## Lrp6 Low-density lipoprotein receptor-related protein in Rattus norvegicus [A0A0G2K0H3]

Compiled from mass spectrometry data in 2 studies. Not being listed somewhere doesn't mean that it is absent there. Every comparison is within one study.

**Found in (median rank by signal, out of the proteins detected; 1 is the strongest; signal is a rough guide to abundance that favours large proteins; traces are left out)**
* bone marrow mesenchymal stromal cells — #1000 of 7300 (1 study)
* INS-1E cells — #5500 of 10000 (1 study)

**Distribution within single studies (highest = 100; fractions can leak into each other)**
* fractions of INS-1E cells: nucleus 100, membranes 90, whole 46

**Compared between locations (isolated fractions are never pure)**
* membrane fraction vs total lysate, in Rattus norvegicus INS-1E cells: 1.5x higher (n=3)
* nucleus vs total lysate, in Rattus norvegicus INS-1E cells: 2x higher (n=3)